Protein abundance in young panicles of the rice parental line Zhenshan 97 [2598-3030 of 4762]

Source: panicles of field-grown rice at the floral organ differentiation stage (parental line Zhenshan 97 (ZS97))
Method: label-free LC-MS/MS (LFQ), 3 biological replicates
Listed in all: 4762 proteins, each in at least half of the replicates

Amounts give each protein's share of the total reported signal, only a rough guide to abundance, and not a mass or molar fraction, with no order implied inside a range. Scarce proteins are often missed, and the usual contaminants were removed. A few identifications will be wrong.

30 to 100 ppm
OsMH_01T0000400.1 (sphingosine-1-phosphate lyase)
OsMH_01T0005600.1 (stress response protein NST1)
OsMH_01T0022500.2 (Bowman-Birk type bran trypsin inhibitor)
OsMH_01T0024000.1 (multicopper oxidase LPR1 isoform X2)
OsMH_01T0031200.2 (beta-lactamase-like protein 2 isoform X2)
OsMH_01T0037900.1 (probable LRR receptor-like serine/threonine-protein kinase PAM74)
OsMH_01T0039100.1 (mucin-5AC)
OsMH_01T0061400.1 (mini-chromosome maintenance complex-binding protein)
OsMH_01T0063800.1 (protein LATERAL ORGAN BOUNDARIES)
OsMH_01T0071700.3 (tudor domain-containing protein 3 isoform X2)
OsMH_01T0075400.1 (aquaporin SIP1-1)
OsMH_01T0097600.1 (dol-P-Man:Man(6)GlcNAc(2)-PP-Dol alpha-1,2-mannosyltransferase)
OsMH_01T0099000.1 (heme-binding protein 2)
OsMH_01T0120100.1 (glycosyltransferase-like KOBITO 1)
OsMH_01T0126900.1 (dnaJ homolog subfamily B member 1)
OsMH_01T0135400.2 (cytosolic isocitrate dehydrogenase)
OsMH_01T0166700.1 (COP9 signalosome complex subunit 2)
OsMH_01T0173300.1 (protoporphyrinogen oxidase, chloroplastic)
OsMH_01T0185500.1 (acyl-CoA-binding domain-containing protein 4)
OsMH_01T0185600.1 (pentatricopeptide repeat-containing protein At4g01990, mitochondrial)
OsMH_01T0240300.1 (poly)
OsMH_01T0252600.1 (protein HASTY 1 isoform X1)
OsMH_01T0271900.1 (nuclear pore complex protein NUP98A)
OsMH_01T0307800.1 (universal stress protein A-like protein)
OsMH_01T0310400.2 (trafficking protein particle complex subunit 1 isoform X2)
OsMH_01T0319800.2 (DNA-damage-repair/toleration protein DRT111, chloroplastic)
OsMH_01T0373500.5 (ATP-dependent zinc metalloprotease FTSH 5, mitochondrial)
OsMH_01T0378200.3 (peptidyl-prolyl cis-trans isomerase CYP57)
OsMH_01T0384300.1 (putative methyltransferase DDB_G0268948)
OsMH_01T0392400.1 (F-box/FBD/LRR-repeat protein At5g22660)
OsMH_01T0398300.1 (plasminogen activator inhibitor 1 RNA-binding protein)
OsMH_01T0404200.3 (transcriptional corepressor LEUNIG)
OsMH_01T0414100.2 (N-alpha-acetyltransferase 16, NatA auxiliary subunit isoform X1)
OsMH_01T0414900.1 (DEAD-box ATP-dependent RNA helicase 25)
OsMH_01T0452900.1 (50S ribosomal protein L12, chloroplastic)
OsMH_01T0458500.4 (nudC domain-containing protein 2 isoform X1)
OsMH_01T0470200.5 (glutamate synthase 1)
OsMH_01T0479700.2 (symplekin)
OsMH_01T0489500.1 (single myb histone 4 isoform X1)
OsMH_01T0489900.1 (trafficking protein particle complex subunit 5)
OsMH_01T0512500.1 (anthocyanidin 5,3-O-glucosyltransferase)
OsMH_01T0521300.3 (nuclear pore complex protein NUP85)
OsMH_01T0535400.1 (nucleobase-ascorbate transporter 2)
OsMH_01T0538500.1 (chorismate mutase 3, chloroplastic)
OsMH_01T0543700.1 (coenzyme Q-binding protein COQ10 homolog, mitochondrial)
OsMH_01T0544100.2 (protein MON2 homolog isoform X1)
OsMH_01T0546800.1 (purple acid phosphatase 2)
OsMH_01T0554100.1 (pentatricopeptide repeat-containing protein At1g55890, mitochondrial)
OsMH_01T0564000.1 (probable glycerol-3-phosphate dehydrogenase)
OsMH_01T0574900.2 (histone-lysine N-methyltransferase, H3 lysine-9 specific SUVH1)
OsMH_01T0578000.1 (cysteine synthase-like)
OsMH_01T0584500.1 (probable LRR receptor-like serine/threonine-protein kinase IRK)
OsMH_01T0593800.2 (flavonol synthase/flavanone 3-hydroxylase)
OsMH_01T0606700.1 (BEL1-like homeodomain protein 9)
OsMH_01T0610900.1 (leucine-rich repeat extensin-like protein 3)
OsMH_01T0647600.4 (ribonuclease 2)
OsMH_01T0650800.1 (DNA repair protein recA homolog 3, mitochondrial)
OsMH_01T0654900.2 (vacuolar protein sorting-associated protein 53 A)
OsMH_01T0655900.1 (protein terminal ear1 homolog)
OsMH_01T0656600.1 (E3 ubiquitin-protein ligase RGLG2)
OsMH_01T0658600.1 (neuroguidin)
OsMH_01T0665300.1 (leucine-rich repeat receptor protein kinase MSP1)
OsMH_01T0667300.1 (CBS domain-containing protein CBSX6)
OsMH_01T0669900.1 (CBS domain-containing protein CBSCBSPB1)
OsMH_01T0670700.2 (uncharacterized WD repeat-containing protein C17D11.16)
OsMH_01T0671400.1 (disease resistance protein RPP13 isoform X1)
OsMH_01T0671500.1 (disease resistance protein RPP13 isoform X2)
OsMH_01T0672900.1 (histone-lysine N-methyltransferase, H3 lysine-9 specific SUVH4 isoform X1)
OsMH_01T0688200.1 (scarecrow-like protein 3 isoform X1)
OsMH_01T0688800.1 (regulatory protein NPR5)
OsMH_01T0696600.1 (probably inactive leucine-rich repeat receptor-like protein kinase At3g28040)
OsMH_01T0700600.2 (E3 ubiquitin-protein ligase RGLG1 isoform X1)
OsMH_01T0702900.1 (cationic peroxidase SPC4)
OsMH_02T0003900.1 (trihelix transcription factor GTL1)
OsMH_02T0016700.3 (syntaxin-52)
OsMH_02T0024200.1 (Golgi SNAP receptor complex member 1-2)
OsMH_02T0032500.1 (protein PTST, chloroplastic)
OsMH_02T0033800.1 (probable histone acetyltransferase HAC-like 1)
OsMH_02T0035400.1 (protein arginine N-methyltransferase 5)
OsMH_02T0081300.1 (PTI1-like tyrosine-protein kinase At3g15890)
OsMH_02T0092400.1 (50S ribosomal protein L7/L12)
OsMH_02T0098600.1 (serine-threonine kinase receptor-associated protein)
OsMH_02T0101100.1 (probable splicing factor, arginine/serine-rich 6)
OsMH_02T0112000.1 (tetraspanin-2)
OsMH_02T0152500.1 (chloroplast processing peptidase isoform X1)
OsMH_02T0171700.1 (ribosomal RNA small subunit methyltransferase nep-1)
OsMH_02T0184000.1 (zinc finger CCCH domain-containing protein 15)
OsMH_02T0189600.1 (dnaJ homolog subfamily B member 4)
OsMH_02T0259600.1 (U4/U6.U5 small nuclear ribonucleoprotein 27 kDa protein)
OsMH_02T0345000.1 (transmembrane 9 superfamily member 1)
OsMH_02T0346600.1 (phosphoinositide phosphatase SAC7 isoform X2)
OsMH_02T0367500.1 (prohibitin-3, mitochondrial)
OsMH_02T0377200.4 (probable serine/threonine-protein kinase DDB_G0276461)
OsMH_02T0382800.1 (very-long-chain 3-oxoacyl-CoA reductase 1)
OsMH_02T0384600.1 (26S proteasome non-ATPase regulatory subunit 6-like)
OsMH_02T0385600.1 (cytosolic Fe-S cluster assembly factor NBP35)
OsMH_02T0392000.1 (LETM1 and EF-hand domain-containing protein 1, mitochondrial)
OsMH_02T0453600.1 (2-C-methyl-D-erythritol 2,4-cyclodiphosphate synthase, chloroplastic)
OsMH_02T0459400.1 (calcium-dependent protein kinase 26)
OsMH_02T0463200.1
OsMH_02T0473400.1 (probable tocopherol O-methyltransferase, chloroplastic)
OsMH_02T0488200.1 (outer envelope pore protein 16-3, chloroplastic/mitochondrial)
OsMH_02T0492700.2 (ADP-ribosylation factor GTPase-activating protein AGD12)
OsMH_02T0503700.1 (endoglucanase 6)
OsMH_02T0506100.1 (mitochondrial metalloendopeptidase OMA1)
OsMH_02T0513200.3 (auxin efflux carrier component 1)
OsMH_02T0514000.1 (methyltransferase-like protein 7A)
OsMH_02T0514700.1
OsMH_02T0522700.1 (probable RNA-binding protein ARP1)
OsMH_02T0527400.2 (peptidyl-prolyl cis-trans isomerase CYP40)
OsMH_02T0527500.1 (armadillo repeat-containing protein 6 isoform X1)
OsMH_02T0539100.1 (kinesin-related protein 4)
OsMH_02T0540600.1 (replication protein A 70 kDa DNA-binding subunit A)
OsMH_02T0551100.6 (diacylglycerol kinase 7)
OsMH_02T0564900.1 (chaperone protein DnaJ)
OsMH_02T0575200.1 (actin-related protein 2/3 complex subunit 1B)
OsMH_02T0578100.1 (coumaroyl-CoA:anthocyanidin 3-O-glucoside-6-O-coumaroyltransferase 2)
OsMH_02T0579100.2 (ATG8-interacting protein 1 isoform X1)
OsMH_02T0582500.1 (spore coat polysaccharide biosynthesis protein SpsK isoform X1)
OsMH_02T0582800.1 (ABC transporter F family member 3)
OsMH_02T0583900.1 (testis-expressed sequence 2 protein-like)
OsMH_02T0586600.2 (zinc finger CCCH domain-containing protein 19 isoform X1)
OsMH_03T0006400.1 (arsenate reductase 2.2)
OsMH_03T0012400.1 (RNA-binding protein pno1)
OsMH_03T0027900.1 (probable serine/threonine-protein kinase At4g35230)
OsMH_03T0039800.1 (ras-related protein RABC2a)
OsMH_03T0045100.1 (WD repeat-containing protein 3)
OsMH_03T0066900.1 (tubulin--tyrosine ligase-like protein 12 isoform X1)
OsMH_03T0073300.1 (vacuolar protein-sorting-associated protein 37 homolog 1 isoform X1)
OsMH_03T0088400.1 (ADP-ribosylation factor-like protein 8B)
OsMH_03T0088600.1 (peptidyl-prolyl cis-trans isomerase CYP65)
OsMH_03T0101300.1 (protein DROOPING LEAF isoform X1)
OsMH_03T0104800.2 (protein BOLA1, chloroplastic)
OsMH_03T0109300.5 (conserved oligomeric Golgi complex subunit 6)
OsMH_03T0129700.1
OsMH_03T0129900.1
OsMH_03T0130100.1
OsMH_03T0132900.2 (HVA22-like protein i)
OsMH_03T0146900.1 (uncharacterized TPR repeat-containing protein At1g05150)
OsMH_03T0149600.1 (SH3 domain-containing protein 2)
OsMH_03T0158500.1 (protein kinase APK1B, chloroplastic isoform X1)
OsMH_03T0169500.1 (protein disulfide isomerase-like 5-1)
OsMH_03T0175300.3 (ubiquitin-activating enzyme E1 3)
OsMH_03T0175700.1 (NADH dehydrogenase [ubiquinone] 1 alpha subcomplex subunit 8-B)
OsMH_03T0210500.1 (putative GTP diphosphokinase RSH1, chloroplastic)
OsMH_03T0213200.1 (ATP-dependent Clp protease proteolytic subunit-related protein 3, chloroplastic)
OsMH_03T0230000.1 (XIAP-associated factor 1)
OsMH_03T0238400.1 (calcium/calmodulin-dependent serine/threonine-protein kinase 1)
OsMH_03T0242300.1 (novel plant SNARE 13 isoform X1)
OsMH_03T0275800.6 (3beta-hydroxysteroid-dehydrogenase/decarboxylase isoform 1)
OsMH_03T0283900.1 (probable galacturonosyltransferase 11)
OsMH_03T0305000.1 (3-oxo-Delta(4,5)-steroid 5-beta-reductase)
OsMH_03T0350400.1 (elongation factor G, mitochondrial)
OsMH_03T0428600.1 (protein OSB2, chloroplastic)
OsMH_03T0457900.1 (ARF guanine-nucleotide exchange factor GNOM)
OsMH_03T0463400.1 (plastidial pyruvate kinase 1, chloroplastic)
OsMH_03T0492600.4 (histone-lysine N-methyltransferase ASHR1 isoform X1)
OsMH_03T0495300.2 (phytanoyl-CoA dioxygenase 1)
OsMH_03T0498800.1 (ubiquitin-conjugating enzyme E2 variant 1D)
OsMH_03T0503900.1 (zinc-finger homeodomain protein 11)
OsMH_03T0510900.3 (homeobox protein knotted-1-like 6)
OsMH_03T0512700.1 (thioredoxin-like protein AAED1, chloroplastic)
OsMH_03T0518300.1 (cirhin)
OsMH_03T0544400.1 (serine/threonine-protein kinase SAPK8)
OsMH_03T0546200.1 (proteasome assembly chaperone 2)
OsMH_03T0562200.1 (trafficking protein particle complex subunit 8 isoform X1)
OsMH_03T0571000.1 (light-inducible protein CPRF2)
OsMH_03T0584300.2 (probable DNA gyrase subunit A, chloroplastic/mitochondrial isoform X2)
OsMH_03T0586900.1 (LOW QUALITY PROTEIN: transcription elongation factor TFIIS)
OsMH_03T0595700.2 (probable serine/threonine-protein kinase At5g41260)
OsMH_03T0598800.1 (bifunctional epoxide hydrolase 2)
OsMH_03T0601500.2 (squamosa promoter-binding-like protein 6 isoform X2)
OsMH_03T0602100.1 (guanine deaminase)
OsMH_03T0616000.1 (conserved oligomeric Golgi complex subunit 2)
OsMH_03T0620700.1 (protein NUCLEAR FUSION DEFECTIVE 2)
OsMH_03T0626700.4 (glucose-6-phosphate 1-dehydrogenase 4, chloroplastic)
OsMH_04T0004900.1 (UMP-CMP kinase 2 isoform X3)
OsMH_04T0010600.3 (tRNA (adenine(58)-N(1))-methyltransferase non-catalytic subunit trm6)
OsMH_04T0017500.1 (G patch domain-containing protein 8)
OsMH_04T0027300.1 (subtilisin-like protease SBT3.8)
OsMH_04T0069600.2 (ATG8-interacting protein 1)
OsMH_04T0069700.1 (protein YIF1B)
OsMH_04T0078800.1 (actin-related protein 9 isoform X1)
OsMH_04T0141000.1 (prostaglandin E synthase 2)
OsMH_04T0178500.4 (probable carbohydrate esterase At4g34215)
OsMH_04T0189400.2 (wall-associated receptor kinase 5-like)
OsMH_04T0230600.1 (pentatricopeptide repeat-containing protein At1g60770)
OsMH_04T0296000.1 (mediator of RNA polymerase II transcription subunit 30)
OsMH_04T0302800.1 (probable glucuronosyltransferase Os04g0398600)
OsMH_04T0304200.3 (sucrose nonfermenting 4-like protein isoform X2)
OsMH_04T0314400.2 (protein transport protein Sec24C)
OsMH_04T0326200.1 (probable serine/threonine-protein kinase At1g01540)
OsMH_04T0329300.2 (protein disulfide isomerase-like 5-2)
OsMH_04T0330600.3 (kinesin-like protein KIP2 isoform X1)
OsMH_04T0334200.1 (nuclear speckle splicing regulatory protein 1)
OsMH_04T0337100.1 (homeobox even-skipped homolog protein 2)
OsMH_04T0367800.1 (protein-L-isoaspartate O-methyltransferase)
OsMH_04T0380600.1 ((+)-neomenthol dehydrogenase)
OsMH_04T0384800.3 (shikimate O-hydroxycinnamoyltransferase)
OsMH_04T0385300.1 (probable GMP synthase [glutamine-hydrolyzing])
OsMH_04T0396500.1 (protein G1-like4)
OsMH_04T0401700.1 (IAA-amino acid hydrolase ILR1-like 5)
OsMH_04T0403800.1 (protein RETICULATA-RELATED 1, chloroplastic)
OsMH_04T0409600.1 (probable beta-D-xylosidase 6)
OsMH_04T0432400.2 (acyl-coenzyme A thioesterase 8 isoform X1)
OsMH_04T0432500.1
OsMH_04T0433400.1 (cytochrome P450 86A8)
OsMH_04T0449900.1 (ubiquitin fusion degradation protein 1 homolog)
OsMH_04T0459600.1 (glutamate receptor 3.1)
OsMH_04T0471200.1 (altered inheritance rate of mitochondria protein 25)
OsMH_04T0475400.1 (putative peptidyl-tRNA hydrolase PTRHD1)
OsMH_04T0477100.2 (uncharacterized membrane protein At1g16860)
OsMH_04T0483600.1 (UDP-N-acetylglucosamine diphosphorylase 2 isoform X2)
OsMH_04T0483700.4 (methyl-CpG-binding domain-containing protein 13 isoform X1)
OsMH_04T0488200.1 (gamma-soluble NSF attachment protein)
OsMH_04T0498400.1 (thioredoxin-like protein CXXS1)
OsMH_04T0502400.3 (diacylglycerol kinase 5 isoform X2)
OsMH_04T0523300.1 (ribosomal RNA processing protein 1 homolog)
OsMH_04T0524900.1 (protein PELOTA 1)
OsMH_04T0532900.1 (probable carboxylesterase Os04g0669500)
OsMH_04T0533200.2 (reticulon-like protein B11)
OsMH_04T0538500.2 (thioredoxin X, chloroplastic)
OsMH_04T0544700.1 (acyl-CoA-binding domain-containing protein 1)
OsMH_04T0545100.2 (multiple RNA-binding domain-containing protein 1)
OsMH_04T0545200.2 (putative threonine aspartase)
OsMH_04T0551600.1 (small glutamine-rich tetratricopeptide repeat-containing protein)
OsMH_05T0000500.2 (paired amphipathic helix protein Sin3-like 4 isoform X1)
OsMH_05T0005000.1 (uncharacterized zinc finger protein At4g06634)
OsMH_05T0009500.1 (mitochondrial import inner membrane translocase subunit Tim9-like)
OsMH_05T0013800.4 (protein-tyrosine-phosphatase MKP1 isoform X2)
OsMH_05T0017900.1 (calcium-transporting ATPase 4, endoplasmic reticulum-type)
OsMH_05T0019700.1 (interactor of constitutive active ROPs 2, chloroplastic)
OsMH_05T0021400.1
OsMH_05T0025600.2 (metal tolerance protein 1)
OsMH_05T0030000.3 (DNA (cytosine-5)-methyltransferase DRM1)
OsMH_05T0035000.1 (putative TrmH family tRNA/rRNA methyltransferase)
OsMH_05T0042100.1 (proline synthase co-transcribed bacterial homolog protein)
OsMH_05T0047300.1 (nifU-like protein 4, mitochondrial)
OsMH_05T0068100.1 (probable cellulose synthase A catalytic subunit 1)
OsMH_05T0081300.1 (hexokinase-7)
OsMH_05T0083200.1 (leucine-rich repeat extensin-like protein 6)
OsMH_05T0099900.1 (serine/threonine-protein kinase CDL1 isoform X2)
OsMH_05T0114100.4 (coiled-coil domain-containing protein 25 isoform X1)
OsMH_05T0118300.1 (protein TsetseEP)
OsMH_05T0123700.7 (serine/threonine-protein kinase TOR)
OsMH_05T0259500.1
OsMH_05T0278700.2 (vesicle-associated protein 2-2-like)
OsMH_05T0283200.1 (probable methyltransferase PMT7)
OsMH_05T0295800.1 (methyltransferase-like protein 13)
OsMH_05T0298400.1 (DUF21 domain-containing protein At4g14240 isoform X2)
OsMH_05T0308600.3 (LRR receptor-like serine/threonine-protein kinase ERECTA isoform X1)
OsMH_05T0313600.1 (tubulin beta-6 chain)
OsMH_05T0333100.1 (signal peptide peptidase 2)
OsMH_05T0360900.1 (elongation factor 2-like)
OsMH_05T0371100.3 (B3 domain-containing protein Os05g0481400 isoform X2)
OsMH_05T0383000.1
OsMH_05T0387700.1 (probable indole-3-acetic acid-amido synthetase GH3.4)
OsMH_05T0401700.1 (transcription factor VOZ1)
OsMH_05T0404900.1 (chaperone protein ClpB1)
OsMH_05T0441000.2 (3-deoxy-manno-octulosonate cytidylyltransferase, mitochondrial)
OsMH_05T0454800.2 (peroxisomal membrane protein PEX14)
OsMH_05T0458600.1 (serine carboxypeptidase-like 50)
OsMH_05T0469700.2 (26S proteasome regulatory subunit RPN13)
OsMH_05T0475300.6 (histone deacetylase HDT2)
OsMH_06T0003300.3 (BAG family molecular chaperone regulator 7)
OsMH_06T0041200.1 (nuclear speckle RNA-binding protein A)
OsMH_06T0054000.1 (leucoanthocyanidin dioxygenase, partial)
OsMH_06T0064900.1 (probable galactinol--sucrose galactosyltransferase 6)
OsMH_06T0074900.3 (serine carboxypeptidase II-2)
OsMH_06T0089300.1 (growth-regulating factor 2)
OsMH_06T0100800.2 (mediator of RNA polymerase II transcription subunit 6 isoform X1)
OsMH_06T0166900.1 (translation initiation factor IF-2)
OsMH_06T0175800.1 (UDP-glycosyltransferase 708A6)
OsMH_06T0192800.2 (protein HOMOLOG OF MAMMALIAN LYST-INTERACTING PROTEIN 5)
OsMH_06T0226400.4 (G patch domain-containing protein TGH homolog)
OsMH_06T0239500.2 (FKBP12-interacting protein of 37 kDa)
OsMH_06T0342400.1 (GDSL esterase/lipase At1g71250)
OsMH_06T0372700.1 (two-on-two hemoglobin-3)
OsMH_06T0381100.1 (heme oxygenase 1, chloroplastic isoform X1)
OsMH_06T0381300.5 (DNA-directed RNA polymerase III subunit RPC6)
OsMH_06T0382100.1 (phospholipase D alpha 2-like)
OsMH_06T0397700.1 (cinnamoyl-CoA reductase 2)
OsMH_06T0412900.1 (elongator complex protein 4)
OsMH_06T0416200.1 (protein OS-9 homolog)
OsMH_06T0437700.1 (glycine cleavage system H protein 2, mitochondrial)
OsMH_06T0445400.1 (geranylgeranyl transferase type-2 subunit alpha)
OsMH_06T0472200.1 (leucine-rich repeat extensin-like protein 2)
OsMH_06T0478100.1 (non-specific lipid-transfer protein)
OsMH_06T0488200.8 (1,4-alpha-glucan-branching enzyme, chloroplastic/amyloplastic isoform X1)
OsMH_07T0037200.1 (oxygen-evolving enhancer protein 2, chloroplastic)
OsMH_07T0060500.1 (glutamine-dependent NAD(+) synthetase)
OsMH_07T0061400.1 (glucan endo-1,3-beta-glucosidase 8)
OsMH_07T0104600.1 (UPF0613 protein PB24D3.06c)
OsMH_07T0117800.1 (protein SLOW WALKER 1)
OsMH_07T0125300.1 (PHD finger protein ALFIN-LIKE 2)
OsMH_07T0142900.4 (guanine deaminase)
OsMH_07T0167200.1 (hydroxypyruvate reductase)
OsMH_07T0221600.1 (synaptotagmin-5)
OsMH_07T0296500.1 (beta-ureidopropionase)
OsMH_07T0316500.1 (transmembrane protein 184 homolog DDB_G0279555)
OsMH_07T0317100.2 (WD repeat-containing protein 74)
OsMH_07T0369400.1 (protein STRUBBELIG-RECEPTOR FAMILY 3 isoform X1)
OsMH_07T0374900.2 (zinc-metallopeptidase, peroxisomal)
OsMH_07T0378300.4 (protein FREE1)
OsMH_07T0383100.2 (5-formyltetrahydrofolate cyclo-ligase, mitochondrial)
OsMH_07T0387400.1 (WRKY transcription factor SUSIBA2 isoform X2)
OsMH_07T0405000.1 (U3 small nucleolar RNA-associated protein 18 homolog)
OsMH_07T0415800.1 (oligouridylate-binding protein 1)
OsMH_07T0422800.1 (multifunctional methyltransferase subunit TRM112-like protein At1g22270)
OsMH_07T0425800.1 (protein starmaker isoform X1)
OsMH_07T0436700.1 (pyrrolidone-carboxylate peptidase)
OsMH_07T0459600.1 (pollen-specific leucine-rich repeat extensin-like protein 2)
OsMH_07T0476100.1 (lon protease homolog, mitochondrial)
OsMH_07T0482600.2 (zeta-carotene desaturase, chloroplastic/chromoplastic)
OsMH_07T0482700.2 (glucose-1-phosphate adenylyltransferase large subunit 1)
OsMH_08T0000800.1 (protein odr-4 homolog isoform X2)
OsMH_08T0012100.1 (endoglucanase 19)
OsMH_08T0031000.4 (polycomb group protein FIE2 isoform X2)
OsMH_08T0032300.1 (glycine-rich RNA-binding protein 4, mitochondrial)
OsMH_08T0051000.1 (flavone 3-O-methyltransferase 1)
OsMH_08T0052600.1 (nucleolar GTP-binding protein 1)
OsMH_08T0062300.1 (cullin-3A)
OsMH_08T0066100.1 (somatic embryogenesis receptor kinase 2 isoform X1)
OsMH_08T0066900.1 (IST1-like protein)
OsMH_08T0094600.2 (histone-lysine N-methyltransferase ASHR2)
OsMH_08T0134600.1 (AUGMIN subunit 1)
OsMH_08T0154400.1 (protein ASPARTIC PROTEASE IN GUARD CELL 2)
OsMH_08T0157000.1 (nuclear nucleic acid-binding protein C1D)
OsMH_08T0187400.1 (triphosphate tunel metalloenzyme 3)
OsMH_08T0190400.1 (probable sucrose-phosphate synthase 4)
OsMH_08T0205300.1 (CBS domain-containing protein CBSX1, chloroplastic isoform X1)
OsMH_08T0279400.1 (receptor-like protein kinase HSL1)
OsMH_08T0324400.1 (mediator-associated protein 2)
OsMH_08T0341600.1 (stromal cell-derived factor 2-like protein)
OsMH_08T0374700.1 (phosphoglycerate mutase-like protein 4)
OsMH_08T0378500.1 (mediator of RNA polymerase II transcription subunit 22a)
OsMH_08T0379700.1 (dicarboxylate transporter 2.1, chloroplastic)
OsMH_08T0382100.1 (trihelix transcription factor ASIL2)
OsMH_08T0397900.1 (beta-(1,2)-xylosyltransferase)
OsMH_08T0422400.2 (sulfite oxidase)
OsMH_08T0427700.1 (retinoblastoma-related protein 1 isoform X1)
OsMH_08T0434200.1 (probable protein NAP1)
OsMH_08T0435900.1 (plant UBX domain-containing protein 8)
OsMH_08T0436600.1 (probable 6-phosphogluconolactonase 3, chloroplastic)
OsMH_08T0440100.2 (probable 26S proteasome non-ATPase regulatory subunit 3)
OsMH_08T0446300.1 (60S ribosomal protein L10a)
OsMH_08T0446700.1 (125 kDa kinesin-related protein)
OsMH_08T0451200.1 (ABC transporter B family member 1)
OsMH_09T0025400.1 (CCR4-NOT transcription complex subunit 10)
OsMH_09T0037800.2 (tropinone reductase-like 3)
OsMH_09T0038900.1 (N-acetyl-D-glucosamine kinase)
OsMH_09T0056000.2 (probable 2-oxoglutarate-dependent dioxygenase At3g49630)
OsMH_09T0065400.4 (ferredoxin-thioredoxin reductase catalytic chain, chloroplastic)
OsMH_09T0098900.1 (probable serine/threonine-protein kinase DDB_G0276461 isoform X1)
OsMH_09T0100200.1 (30S ribosomal protein 2, chloroplastic)
OsMH_09T0102000.2 (scyllo-inositol 2-dehydrogenase (NADP(+)))
OsMH_09T0103800.7 (SURP and G-patch domain-containing protein 1-like protein)
OsMH_09T0154900.8 (peroxisome biogenesis protein 3-1)
OsMH_09T0209200.1 (SNF1-related protein kinase regulatory subunit beta-3)
OsMH_09T0214400.2 (protein SCO1 homolog 2, mitochondrial isoform X1)
OsMH_09T0215900.1 (probable serine/threonine-protein kinase DDB_G0291350 isoform X1)
OsMH_09T0219700.1 (probable acyl-activating enzyme 17, peroxisomal isoform X1)
OsMH_09T0265000.2 (transcription initiation factor TFIID subunit 10)
OsMH_09T0269700.1 (probable ethanolamine kinase)
OsMH_09T0274200.1 (phospholipid:diacylglycerol acyltransferase 1)
OsMH_09T0291400.1 (protein transport protein SEC23)
OsMH_09T0305600.5 (transcription factor BIM3 isoform X1)
OsMH_09T0306000.1 (tropomyosin alpha-3 chain)
OsMH_09T0336600.2 (UPF0664 stress-induced protein C29B12.11c)
OsMH_09T0339900.1 (formin-like protein 15)
OsMH_09T0345100.2 (plant UBX domain-containing protein 8)
OsMH_09T0364100.1 (chitin elicitor-binding protein-like)
OsMH_09T0367000.1 (flocculation protein FLO11 isoform X2)
OsMH_09T0370500.2 (nicotinate-nucleotide pyrophosphorylase [carboxylating], chloroplastic)
OsMH_09T0377100.1 (mitochondrial amidoxime reducing component 2)
OsMH_09T0382600.1 (probable uridine nucleosidase 2)
OsMH_10T0098800.4 (UTP:RNA uridylyltransferase 1-like)
OsMH_10T0105500.4 (probable cinnamyl alcohol dehydrogenase 1)
OsMH_10T0174900.1 (alpha-L-fucosidase 2)
OsMH_10T0225100.3 (translation initiation factor eIF-2B subunit beta isoform X2)
OsMH_10T0240300.2 (serine/threonine-protein phosphatase PP2A-4 catalytic subunit)
OsMH_10T0241600.3 (phospholipid-transporting ATPase 3 isoform X1)
OsMH_10T0260200.4 (protein RRP6-like 2)
OsMH_10T0276700.1 (plant intracellular Ras-group-related LRR protein 8)
OsMH_10T0284200.1 (bifunctional riboflavin kinase/FMN phosphatase isoform X1)
OsMH_10T0305200.1 (pre-mRNA-processing ATP-dependent RNA helicase PRP5 isoform X2)
OsMH_10T0312800.4 (DNA-directed RNA polymerase I subunit 2 isoform X1)
OsMH_10T0314800.1 (AB hydrolase superfamily protein YfhM)
OsMH_10T0321700.1 (chaperone protein dnaJ 13)
OsMH_10T0351900.1 (methylsterol monooxygenase 1-1)
OsMH_10T0367000.1 (peptide methionine sulfoxide reductase A4, chloroplastic)
OsMH_10T0368200.1 (metacaspase-1)
OsMH_10T0380400.1 (target of Myb protein 1)
OsMH_10T0381400.3 (CSC1-like protein At1g32090)
OsMH_11T0039900.7 (suppressor of mec-8 and unc-52 protein homolog 2)
OsMH_11T0040800.2 (serine/threonine-protein phosphatase 1 regulatory subunit 10)
OsMH_11T0042200.1 (AT-hook motif nuclear-localized protein 7)
OsMH_11T0056900.1 (abscisic stress-ripening protein 3)
OsMH_11T0070400.2 (SWI/SNF complex subunit SWI3C isoform X1)
OsMH_11T0087200.1 (transcriptional corepressor SEUSS)
OsMH_11T0102000.1 (probable non-inhibitory serpin-Z9)
OsMH_11T0122500.2 (probably inactive leucine-rich repeat receptor-like protein kinase At5g48380)
OsMH_11T0139500.5 (F-box protein SKIP16 isoform X1)
OsMH_11T0167800.1 (probable beta-D-xylosidase 7)
OsMH_11T0182400.1 (exosome complex component RRP43)
OsMH_11T0209300.1 (mitochondrial dicarboxylate/tricarboxylate transporter DTC)
OsMH_11T0293600.1 (long chain base biosynthesis protein 2a)
OsMH_11T0344100.1 (50S ribosomal protein L4)
OsMH_11T0347300.2 (GDP-mannose 3,5-epimerase 2)
OsMH_11T0350800.1 (notchless protein homolog)
OsMH_11T0358500.1 (acyl-coenzyme A oxidase 2, peroxisomal)
OsMH_11T0386000.1 (glutathione synthetase, chloroplastic isoform X1)
OsMH_11T0454900.1 (selenoprotein H)
OsMH_12T0017300.1 (non-specific lipid-transfer protein 4)
OsMH_12T0028700.1 (dual specificity protein phosphatase 12)
OsMH_12T0043200.1 (IQ domain-containing protein IQM3)
OsMH_12T0059300.1 (chaperone protein DnaJ)
OsMH_12T0061800.1 (putative CCA tRNA nucleotidyltransferase 2 isoform X1)
OsMH_12T0086500.1 (glutathione S-transferase isoform X1)
OsMH_12T0095400.1 (la-related protein 6B)
OsMH_12T0104600.1 (transcription factor HBP-1a isoform X1)
OsMH_12T0109100.1 (exocyst complex component 5)
OsMH_12T0259800.1 (nitrilase-like protein 2)
OsMH_12T0274600.1 (myosin heavy chain, striated muscle)
OsMH_12T0286500.3 (riboflavin synthase isoform X2)
OsMH_12T0287500.1 (rapid alkalinization factor)
OsMH_12T0309200.1 (nuclear export mediator factor NEMF)
OsMH_12T0341100.1 (putative uridine kinase C227.14)
OsMH_12T0344300.1 (protein lin-54)
OsMH_12T0353200.3 (septin and tuftelin-interacting protein 1 homolog 1)
OsMH_12T0358600.3 (meiotic recombination protein SPO11-4)
OsMH_12T0370400.2 (purple acid phosphatase 2)
OsMH_12T0372600.3 (HIPL1 protein)